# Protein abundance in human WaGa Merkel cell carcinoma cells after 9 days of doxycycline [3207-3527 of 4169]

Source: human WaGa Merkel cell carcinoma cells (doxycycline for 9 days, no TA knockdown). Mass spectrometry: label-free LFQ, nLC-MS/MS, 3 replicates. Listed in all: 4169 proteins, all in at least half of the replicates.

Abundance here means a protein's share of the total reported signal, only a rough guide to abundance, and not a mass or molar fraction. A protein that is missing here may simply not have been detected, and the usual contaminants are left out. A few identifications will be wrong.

{"rank": 3207, "gene_name": "ATF7IP", "share (ppm)": 15}
{"rank": 3208, "gene_name": "NMRAL1", "share (ppm)": 15}
{"rank": 3209, "gene_name": "TAF6", "share (ppm)": 15}
{"rank": 3210, "gene_name": "CIAO1", "share (ppm)": 15}
{"rank": 3211, "gene_name": "UBR1", "share (ppm)": 15}
{"rank": 3212, "gene_name": "ZNF24", "share (ppm)": 15}
{"rank": 3213, "gene_name": "PMM2", "share (ppm)": 15}
{"rank": 3214, "gene_name": "HSPA13", "share (ppm)": 15}
{"rank": 3215, "gene_name": "COG8", "share (ppm)": 15}
{"rank": 3216, "gene_name": "MAX", "share (ppm)": 15}
{"rank": 3217, "gene_name": "ATP2B2", "share (ppm)": 15}
{"rank": 3218, "gene_name": "SIGMAR1", "share (ppm)": 15}
{"rank": 3219, "gene_name": "CAPN7", "share (ppm)": 15}
{"rank": 3220, "gene_name": "MPPED2", "share (ppm)": 15}
{"rank": 3221, "gene_name": "SCLY", "share (ppm)": 15}
{"rank": 3222, "gene_name": "RNF31", "share (ppm)": 15}
{"rank": 3223, "gene_name": "SPIN1", "share (ppm)": 15}
{"rank": 3224, "gene_name": "POGLUT3", "share (ppm)": 15}
{"rank": 3225, "gene_name": "CCNH", "share (ppm)": 15}
{"rank": 3226, "gene_name": "MED30", "share (ppm)": 15}
{"rank": 3227, "gene_name": "KPNA1", "share (ppm)": 15}
{"rank": 3228, "gene_name": "TJP1", "share (ppm)": 15}
{"rank": 3229, "gene_name": "MTHFD1L", "share (ppm)": 15}
{"rank": 3230, "gene_name": "PBK", "share (ppm)": 15}
{"rank": 3231, "gene_name": "LNPK", "share (ppm)": 14}
{"rank": 3232, "gene_name": "MRPL16", "share (ppm)": 14}
{"rank": 3233, "gene_name": "QSER1", "share (ppm)": 14}
{"rank": 3234, "gene_name": "ABHD17B", "share (ppm)": 14}
{"rank": 3235, "gene_name": "ACAA1", "share (ppm)": 14}
{"rank": 3236, "gene_name": "PRUNE1", "share (ppm)": 14}
{"rank": 3237, "gene_name": "ELF2", "share (ppm)": 14}
{"rank": 3238, "gene_name": "MTFR1L", "share (ppm)": 14}
{"rank": 3239, "gene_name": "PCNT", "share (ppm)": 14}
{"rank": 3240, "gene_name": "CDKN2C", "share (ppm)": 14}
{"rank": 3241, "gene_name": "PDCL3", "share (ppm)": 14}
{"rank": 3242, "gene_name": "MPRIP", "share (ppm)": 14}
{"rank": 3243, "gene_name": "DAAM1", "share (ppm)": 14}
{"rank": 3244, "gene_name": "DNAJC19", "share (ppm)": 14}
{"rank": 3245, "gene_name": "GTF2H1", "share (ppm)": 14}
{"rank": 3246, "gene_name": "GABPA", "share (ppm)": 14}
{"rank": 3247, "gene_name": "TXLNG", "share (ppm)": 14}
{"rank": 3248, "gene_name": "TRMT1", "share (ppm)": 14}
{"rank": 3249, "gene_name": "UBE2Z", "share (ppm)": 14}
{"rank": 3250, "gene_name": "NCOA7", "share (ppm)": 14}
{"rank": 3251, "gene_name": "MSMO1", "share (ppm)": 14}
{"rank": 3252, "gene_name": "EXOC8", "share (ppm)": 14}
{"rank": 3253, "gene_name": "ERCC4", "share (ppm)": 14}
{"rank": 3254, "gene_name": "VAV2", "share (ppm)": 14}
{"rank": 3255, "gene_name": "AMPD2", "share (ppm)": 14}
{"rank": 3256, "gene_name": "CNN3", "share (ppm)": 14}
{"rank": 3257, "gene_name": "COG1", "share (ppm)": 14}
{"rank": 3258, "gene_name": "TRAPPC2B/TRAPPC2", "share (ppm)": 14}
{"rank": 3259, "gene_name": "LYSMD2/LYSMD1", "share (ppm)": 14}
{"rank": 3260, "gene_name": "MCU", "share (ppm)": 14}
{"rank": 3261, "gene_name": "CIAO2A", "share (ppm)": 14}
{"rank": 3262, "gene_name": "CTDSPL2", "share (ppm)": 14}
{"rank": 3263, "gene_name": "MGAT2", "share (ppm)": 14}
{"rank": 3264, "gene_name": "MARF1", "share (ppm)": 14}
{"rank": 3265, "gene_name": "CAMKV", "share (ppm)": 14}
{"rank": 3266, "gene_name": "THAP11", "share (ppm)": 14}
{"rank": 3267, "gene_name": "PPT2", "share (ppm)": 14}
{"rank": 3268, "gene_name": "CCNT1", "share (ppm)": 14}
{"rank": 3269, "gene_name": "HDGFL3", "share (ppm)": 14}
{"rank": 3270, "gene_name": "NOL11", "share (ppm)": 14}
{"rank": 3271, "gene_name": "S100A13", "share (ppm)": 14}
{"rank": 3272, "gene_name": "RPIA", "share (ppm)": 14}
{"rank": 3273, "gene_name": "GATAD2A", "share (ppm)": 14}
{"rank": 3274, "gene_name": "COA6", "share (ppm)": 14}
{"rank": 3275, "gene_name": "SCAPER", "share (ppm)": 14}
{"rank": 3276, "gene_name": "TBL3", "share (ppm)": 14}
{"rank": 3277, "gene_name": "CYP51A1", "share (ppm)": 14}
{"rank": 3278, "gene_name": "KIF4A", "share (ppm)": 14}
{"rank": 3279, "gene_name": "SIGIRR", "share (ppm)": 13}
{"rank": 3280, "gene_name": "BMI1", "share (ppm)": 13}
{"rank": 3281, "gene_name": "UBXN6", "share (ppm)": 13}
{"rank": 3282, "gene_name": "TPPP3", "share (ppm)": 13}
{"rank": 3283, "gene_name": "TRIP13", "share (ppm)": 13}
{"rank": 3284, "gene_name": "NSL1", "share (ppm)": 13}
{"rank": 3285, "gene_name": "TAF2", "share (ppm)": 13}
{"rank": 3286, "gene_name": "ACYP2", "share (ppm)": 13}
{"rank": 3287, "gene_name": "ENOX2", "share (ppm)": 13}
{"rank": 3288, "gene_name": "LCLAT1", "share (ppm)": 13}
{"rank": 3289, "gene_name": "ATP6V1F", "share (ppm)": 13}
{"rank": 3290, "gene_name": "RXRB/RXRA", "share (ppm)": 13}
{"rank": 3291, "gene_name": "CHAF1B", "share (ppm)": 13}
{"rank": 3292, "gene_name": "DNPEP", "share (ppm)": 13}
{"rank": 3293, "gene_name": "GSK3B", "share (ppm)": 13}
{"rank": 3294, "gene_name": "MED17", "share (ppm)": 13}
{"rank": 3295, "gene_name": "POLR3E", "share (ppm)": 13}
{"rank": 3296, "gene_name": "CDC23", "share (ppm)": 13}
{"rank": 3297, "gene_name": "URM1", "share (ppm)": 13}
{"rank": 3298, "gene_name": "TRAPPC1", "share (ppm)": 13}
{"rank": 3299, "gene_name": "PTPRF", "share (ppm)": 13}
{"rank": 3300, "gene_name": "NACC1", "share (ppm)": 13}
{"rank": 3301, "gene_name": "ZNF318", "share (ppm)": 13}
{"rank": 3302, "gene_name": "CENPF", "share (ppm)": 13}
{"rank": 3303, "gene_name": "PACS1", "share (ppm)": 13}
{"rank": 3304, "gene_name": "MYO5B", "share (ppm)": 13}
{"rank": 3305, "gene_name": "POLR3B", "share (ppm)": 13}
{"rank": 3306, "gene_name": "MAU2", "share (ppm)": 13}
{"rank": 3307, "gene_name": "MTFP1", "share (ppm)": 13}
{"rank": 3308, "gene_name": "SPTBN4", "share (ppm)": 13}
{"rank": 3309, "gene_name": "CAMK2B", "share (ppm)": 13}
{"rank": 3310, "gene_name": "GTF2H4", "share (ppm)": 13}
{"rank": 3311, "gene_name": "MPHOSPH8", "share (ppm)": 13}
{"rank": 3312, "gene_name": "WDR3", "share (ppm)": 13}
{"rank": 3313, "gene_name": "FNBP1L", "share (ppm)": 13}
{"rank": 3314, "gene_name": "STIM1", "share (ppm)": 13}
{"rank": 3315, "gene_name": "MVP", "share (ppm)": 13}
{"rank": 3316, "gene_name": "ATOH1", "share (ppm)": 13}
{"rank": 3317, "gene_name": "TOR2A", "share (ppm)": 13}
{"rank": 3318, "gene_name": "ZNF687", "share (ppm)": 13}
{"rank": 3319, "gene_name": "SEPHS2", "share (ppm)": 13}
{"rank": 3320, "gene_name": "NHEJ1", "share (ppm)": 13}
{"rank": 3321, "gene_name": "NAA40", "share (ppm)": 13}
{"rank": 3322, "gene_name": "GCFC2", "share (ppm)": 13}
{"rank": 3323, "gene_name": "AKAP8", "share (ppm)": 13}
{"rank": 3324, "gene_name": "SPEN", "share (ppm)": 13}
{"rank": 3325, "gene_name": "GSTM2", "share (ppm)": 13}
{"rank": 3326, "gene_name": "C2orf49", "share (ppm)": 13}
{"rank": 3327, "gene_name": "WDR47", "share (ppm)": 13}
{"rank": 3328, "gene_name": "PSPH", "share (ppm)": 13}
{"rank": 3329, "gene_name": "TAF10", "share (ppm)": 13}
{"rank": 3330, "gene_name": "VEZF1", "share (ppm)": 13}
{"rank": 3331, "gene_name": "FDX1", "share (ppm)": 13}
{"rank": 3332, "gene_name": "TBC1D13", "share (ppm)": 13}
{"rank": 3333, "gene_name": "EML1", "share (ppm)": 13}
{"rank": 3334, "gene_name": "SPCS1", "share (ppm)": 13}
{"rank": 3335, "gene_name": "GATD1", "share (ppm)": 13}
{"rank": 3336, "gene_name": "PYM1", "share (ppm)": 13}
{"rank": 3337, "gene_name": "DCAF5", "share (ppm)": 13}
{"rank": 3338, "gene_name": "TAPT1", "share (ppm)": 13}
{"rank": 3339, "gene_name": "CKS1B", "share (ppm)": 13}
{"rank": 3340, "gene_name": "CHMP2A", "share (ppm)": 13}
{"rank": 3341, "gene_name": "ELOVL5", "share (ppm)": 13}
{"rank": 3342, "gene_name": "RBM45", "share (ppm)": 13}
{"rank": 3343, "gene_name": "SNX4", "share (ppm)": 13}
{"rank": 3344, "gene_name": "DLG1", "share (ppm)": 13}
{"rank": 3345, "gene_name": "MBD1", "share (ppm)": 13}
{"rank": 3346, "gene_name": "DMXL2", "share (ppm)": 13}
{"rank": 3347, "gene_name": "GTF2E1", "share (ppm)": 13}
{"rank": 3348, "gene_name": "MTIF2", "share (ppm)": 13}
{"rank": 3349, "gene_name": "ISCU", "share (ppm)": 13}
{"rank": 3350, "gene_name": "PCBP4", "share (ppm)": 12}
{"rank": 3351, "gene_name": "FBXO22", "share (ppm)": 12}
{"rank": 3352, "gene_name": "SRC", "share (ppm)": 12}
{"rank": 3353, "gene_name": "PTP4A1", "share (ppm)": 12}
{"rank": 3354, "gene_name": "P4HTM", "share (ppm)": 12}
{"rank": 3355, "gene_name": "THOC7", "share (ppm)": 12}
{"rank": 3356, "gene_name": "TOR1B", "share (ppm)": 12}
{"rank": 3357, "gene_name": "SCYL1", "share (ppm)": 12}
{"rank": 3358, "gene_name": "LRRFIP1", "share (ppm)": 12}
{"rank": 3359, "gene_name": "MTX3", "share (ppm)": 12}
{"rank": 3360, "gene_name": "SAP130", "share (ppm)": 12}
{"rank": 3361, "gene_name": "LDLRAP1", "share (ppm)": 12}
{"rank": 3362, "gene_name": "CNTN2", "share (ppm)": 12}
{"rank": 3363, "gene_name": "TMEM263", "share (ppm)": 12}
{"rank": 3364, "gene_name": "STX6", "share (ppm)": 12}
{"rank": 3365, "gene_name": "RRP1", "share (ppm)": 12}
{"rank": 3366, "gene_name": "COMMD4", "share (ppm)": 12}
{"rank": 3367, "gene_name": "PTPMT1", "share (ppm)": 12}
{"rank": 3368, "gene_name": "RAB33A", "share (ppm)": 12}
{"rank": 3369, "gene_name": "CHRAC1", "share (ppm)": 12}
{"rank": 3370, "gene_name": "NAV1", "share (ppm)": 12}
{"rank": 3371, "gene_name": "CWC22", "share (ppm)": 12}
{"rank": 3372, "gene_name": "CKS2", "share (ppm)": 12}
{"rank": 3373, "gene_name": "CYB5R4", "share (ppm)": 12}
{"rank": 3374, "gene_name": "METTL13", "share (ppm)": 12}
{"rank": 3375, "gene_name": "ARAF", "share (ppm)": 12}
{"rank": 3376, "gene_name": "PLCB3", "share (ppm)": 12}
{"rank": 3377, "gene_name": "RAD54L2", "share (ppm)": 12}
{"rank": 3378, "gene_name": "UTP14A", "share (ppm)": 12}
{"rank": 3379, "gene_name": "ZDHHC13", "share (ppm)": 12}
{"rank": 3380, "gene_name": "RSBN1", "share (ppm)": 12}
{"rank": 3381, "gene_name": "TLX3", "share (ppm)": 12}
{"rank": 3382, "gene_name": "RCL1", "share (ppm)": 12}
{"rank": 3383, "gene_name": "CHAF1A", "share (ppm)": 12}
{"rank": 3384, "gene_name": "IREB2", "share (ppm)": 12}
{"rank": 3385, "gene_name": "RIPOR2", "share (ppm)": 12}
{"rank": 3386, "gene_name": "FKBP15", "share (ppm)": 12}
{"rank": 3387, "gene_name": "MMTAG2", "share (ppm)": 12}
{"rank": 3388, "gene_name": "KRI1", "share (ppm)": 12}
{"rank": 3389, "gene_name": "DYRK1B/DYRK1A", "share (ppm)": 12}
{"rank": 3390, "gene_name": "KIN", "share (ppm)": 12}
{"rank": 3391, "gene_name": "CRIP2", "share (ppm)": 12}
{"rank": 3392, "gene_name": "TDP1", "share (ppm)": 12}
{"rank": 3393, "gene_name": "GNB4", "share (ppm)": 12}
{"rank": 3394, "gene_name": "DMAP1", "share (ppm)": 12}
{"rank": 3395, "gene_name": "GET4", "share (ppm)": 12}
{"rank": 3396, "gene_name": "TARS2", "share (ppm)": 12}
{"rank": 3397, "gene_name": "RBM28", "share (ppm)": 12}
{"rank": 3398, "gene_name": "CHLSN", "share (ppm)": 12}
{"rank": 3399, "gene_name": "DPH5", "share (ppm)": 12}
{"rank": 3400, "gene_name": "AFG2A", "share (ppm)": 12}
{"rank": 3401, "gene_name": "RUNDC3A", "share (ppm)": 12}
{"rank": 3402, "gene_name": "LHPP", "share (ppm)": 12}
{"rank": 3403, "gene_name": "BRF1", "share (ppm)": 12}
{"rank": 3404, "gene_name": "RMDN3", "share (ppm)": 12}
{"rank": 3405, "gene_name": "MARS2", "share (ppm)": 12}
{"rank": 3406, "gene_name": "LZTFL1", "share (ppm)": 12}
{"rank": 3407, "gene_name": "CCDC9", "share (ppm)": 12}
{"rank": 3408, "gene_name": "RPTOR", "share (ppm)": 12}
{"rank": 3409, "gene_name": "WDR33", "share (ppm)": 12}
{"rank": 3410, "gene_name": "SELENOF", "share (ppm)": 12}
{"rank": 3411, "gene_name": "MRPL27", "share (ppm)": 12}
{"rank": 3412, "gene_name": "CRBN", "share (ppm)": 12}
{"rank": 3413, "gene_name": "TMEM245", "share (ppm)": 12}
{"rank": 3414, "gene_name": "RRP8", "share (ppm)": 12}
{"rank": 3415, "gene_name": "SH3BGRL2", "share (ppm)": 12}
{"rank": 3416, "gene_name": "TREX1", "share (ppm)": 12}
{"rank": 3417, "gene_name": "KAT8", "share (ppm)": 12}
{"rank": 3418, "gene_name": "TTC1", "share (ppm)": 12}
{"rank": 3419, "gene_name": "GLE1", "share (ppm)": 12}
{"rank": 3420, "gene_name": "PARS2", "share (ppm)": 12}
{"rank": 3421, "gene_name": "NDUFB11", "share (ppm)": 12}
{"rank": 3422, "gene_name": "RABAC1", "share (ppm)": 12}
{"rank": 3423, "gene_name": "FRA10AC1", "share (ppm)": 12}
{"rank": 3424, "gene_name": "CNOT7", "share (ppm)": 12}
{"rank": 3425, "gene_name": "GPR89B/GPR89A", "share (ppm)": 12}
{"rank": 3426, "gene_name": "CSTF2T", "share (ppm)": 12}
{"rank": 3427, "gene_name": "STK3", "share (ppm)": 12}
{"rank": 3428, "gene_name": "TMEM201", "share (ppm)": 12}
{"rank": 3429, "gene_name": "TMEM30A", "share (ppm)": 12}
{"rank": 3430, "gene_name": "CAMK2G", "share (ppm)": 12}
{"rank": 3431, "gene_name": "MRPS24", "share (ppm)": 12}
{"rank": 3432, "gene_name": "SRPK2", "share (ppm)": 12}
{"rank": 3433, "gene_name": "BAZ2A", "share (ppm)": 11}
{"rank": 3434, "gene_name": "TTC19", "share (ppm)": 11}
{"rank": 3435, "gene_name": "MAPKAPK5", "share (ppm)": 11}
{"rank": 3436, "gene_name": "TTC39A", "share (ppm)": 11}
{"rank": 3437, "gene_name": "PALLD", "share (ppm)": 11}
{"rank": 3438, "gene_name": "TMF1", "share (ppm)": 11}
{"rank": 3439, "gene_name": "UBE3C", "share (ppm)": 11}
{"rank": 3440, "gene_name": "CLTB", "share (ppm)": 11}
{"rank": 3441, "gene_name": "DHRS7B", "share (ppm)": 11}
{"rank": 3442, "gene_name": "PRKG2", "share (ppm)": 11}
{"rank": 3443, "gene_name": "MRPS14", "share (ppm)": 11}
{"rank": 3444, "gene_name": "TMEM87A", "share (ppm)": 11}
{"rank": 3445, "gene_name": "TMED3", "share (ppm)": 11}
{"rank": 3446, "gene_name": "TSPAN14", "share (ppm)": 11}
{"rank": 3447, "gene_name": "PIK3C3", "share (ppm)": 11}
{"rank": 3448, "gene_name": "CDC27", "share (ppm)": 11}
{"rank": 3449, "gene_name": "SYNJ1", "share (ppm)": 11}
{"rank": 3450, "gene_name": "MRFAP1", "share (ppm)": 11}
{"rank": 3451, "gene_name": "DNAJC2", "share (ppm)": 11}
{"rank": 3452, "gene_name": "PDK2", "share (ppm)": 11}
{"rank": 3453, "gene_name": "MFN1", "share (ppm)": 11}
{"rank": 3454, "gene_name": "MRPL22", "share (ppm)": 11}
{"rank": 3455, "gene_name": "PSMG4", "share (ppm)": 11}
{"rank": 3456, "gene_name": "CNOT2", "share (ppm)": 11}
{"rank": 3457, "gene_name": "NFIX", "share (ppm)": 11}
{"rank": 3458, "gene_name": "SFSWAP", "share (ppm)": 11}
{"rank": 3459, "gene_name": "MTMR6", "share (ppm)": 11}
{"rank": 3460, "gene_name": "MTO1", "share (ppm)": 11}
{"rank": 3461, "gene_name": "DNAAF10", "share (ppm)": 11}
{"rank": 3462, "gene_name": "DPM3", "share (ppm)": 11}
{"rank": 3463, "gene_name": "ANAPC5", "share (ppm)": 11}
{"rank": 3464, "gene_name": "DUSP23", "share (ppm)": 11}
{"rank": 3465, "gene_name": "DHRS13", "share (ppm)": 11}
{"rank": 3466, "gene_name": "ARMC10", "share (ppm)": 11}
{"rank": 3467, "gene_name": "MED12", "share (ppm)": 11}
{"rank": 3468, "gene_name": "SLC25A13", "share (ppm)": 11}
{"rank": 3469, "gene_name": "ACOT8", "share (ppm)": 11}
{"rank": 3470, "gene_name": "RFX1", "share (ppm)": 11}
{"rank": 3471, "gene_name": "CLN5", "share (ppm)": 11}
{"rank": 3472, "gene_name": "MINPP1", "share (ppm)": 11}
{"rank": 3473, "gene_name": "RBM7", "share (ppm)": 11}
{"rank": 3474, "gene_name": "P3H1", "share (ppm)": 11}
{"rank": 3475, "gene_name": "GPT2", "share (ppm)": 11}
{"rank": 3476, "gene_name": "PCSK1", "share (ppm)": 11}
{"rank": 3477, "gene_name": "AACS", "share (ppm)": 11}
{"rank": 3478, "gene_name": "NCOR2", "share (ppm)": 11}
{"rank": 3479, "gene_name": "CLP1", "share (ppm)": 11}
{"rank": 3480, "gene_name": "UBL7", "share (ppm)": 11}
{"rank": 3481, "gene_name": "PPAN", "share (ppm)": 11}
{"rank": 3482, "gene_name": "SNX9", "share (ppm)": 11}
{"rank": 3483, "gene_name": "BET1", "share (ppm)": 11}
{"rank": 3484, "gene_name": "PUS1", "share (ppm)": 11}
{"rank": 3485, "gene_name": "VPS39", "share (ppm)": 11}
{"rank": 3486, "gene_name": "FAT3", "share (ppm)": 11}
{"rank": 3487, "gene_name": "BRCC3", "share (ppm)": 11}
{"rank": 3488, "gene_name": "RAB15", "share (ppm)": 11}
{"rank": 3489, "gene_name": "ARMCX3", "share (ppm)": 11}
{"rank": 3490, "gene_name": "STAU2", "share (ppm)": 11}
{"rank": 3491, "gene_name": "PDZRN3", "share (ppm)": 11}
{"rank": 3492, "gene_name": "APP", "share (ppm)": 11}
{"rank": 3493, "gene_name": "CDK7", "share (ppm)": 11}
{"rank": 3494, "gene_name": "TAF4", "share (ppm)": 11}
{"rank": 3495, "gene_name": "KHK", "share (ppm)": 11}
{"rank": 3496, "gene_name": "KCTD15", "share (ppm)": 11}
{"rank": 3497, "gene_name": "MYO9B", "share (ppm)": 11}
{"rank": 3498, "gene_name": "ETNK1", "share (ppm)": 11}
{"rank": 3499, "gene_name": "SUDS3", "share (ppm)": 11}
{"rank": 3500, "gene_name": "FBXO3", "share (ppm)": 11}
{"rank": 3501, "gene_name": "RABEP1", "share (ppm)": 11}
{"rank": 3502, "gene_name": "BEND3", "share (ppm)": 11}
{"rank": 3503, "gene_name": "SEC23A", "share (ppm)": 11}
{"rank": 3504, "gene_name": "GGA1", "share (ppm)": 11}
{"rank": 3505, "gene_name": "NKRF", "share (ppm)": 11}
{"rank": 3506, "gene_name": "TXNDC12", "share (ppm)": 11}
{"rank": 3507, "gene_name": "ZNF830", "share (ppm)": 11}
{"rank": 3508, "gene_name": "METTL14", "share (ppm)": 11}
{"rank": 3509, "gene_name": "PRKAB1", "share (ppm)": 11}
{"rank": 3510, "gene_name": "CHD2", "share (ppm)": 11}
{"rank": 3511, "gene_name": "TBC1D23", "share (ppm)": 11}
{"rank": 3512, "gene_name": "MAN1A2", "share (ppm)": 11}
{"rank": 3513, "gene_name": "RER1", "share (ppm)": 10}
{"rank": 3514, "gene_name": "HTATIP2", "share (ppm)": 10}
{"rank": 3515, "gene_name": "WASF2", "share (ppm)": 10}
{"rank": 3516, "gene_name": "C1orf198", "share (ppm)": 10}
{"rank": 3517, "gene_name": "SLC25A20", "share (ppm)": 10}
{"rank": 3518, "gene_name": "KDM3A", "share (ppm)": 10}
{"rank": 3519, "gene_name": "NCKIPSD", "share (ppm)": 10}
{"rank": 3520, "gene_name": "SLMAP", "share (ppm)": 10}
{"rank": 3521, "gene_name": "ERGIC3", "share (ppm)": 10}
{"rank": 3522, "gene_name": "PKN1", "share (ppm)": 10}
{"rank": 3523, "gene_name": "ATG2B", "share (ppm)": 10}
{"rank": 3524, "gene_name": "SLC25A19", "share (ppm)": 10}
{"rank": 3525, "gene_name": "TAOK2", "share (ppm)": 10}
{"rank": 3526, "gene_name": "MYO18A", "share (ppm)": 10}
{"rank": 3527, "gene_name": "MAP2K7", "share (ppm)": 10}